# PHLDB1 (Pleckstrin homology like domain family B member 1) in Sus scrofa

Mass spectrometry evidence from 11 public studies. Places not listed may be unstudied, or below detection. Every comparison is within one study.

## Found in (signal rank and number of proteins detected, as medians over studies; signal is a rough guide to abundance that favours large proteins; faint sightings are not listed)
• anterior pituitary cells | #1400 of 6400 (1 study)
• pancreatic ductal organoids | #2300 of 8300 (1 study)
• left ventricle | #1800 of 5000 (1 study)
• right ventricle | #1900 of 5000 (1 study)
• left atrium | #2000 of 5200 (1 study)
• endometrium | #2100 of 5100 (1 study)
• right atrium | #2100 of 5200 (1 study)
• heart left ventricle | #1900 of 3500 (1 study)
• lung | #2700 of 6100 (1 study)
• longissimus dorsi muscle | #2500 of 5100 (1 study)
• lung | #2500 of 4600 (1 study)
• lung upper lobe | #2000 of 2900 (1 study)
• lung lower lobe | #2200 of 3200 (1 study)
• liver | #3400 of 5600 (1 study)

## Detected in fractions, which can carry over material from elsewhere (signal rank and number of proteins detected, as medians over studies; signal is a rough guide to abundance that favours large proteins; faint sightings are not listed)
• artery, decellularized extracellular matrix | #390 of 2400 (1 study)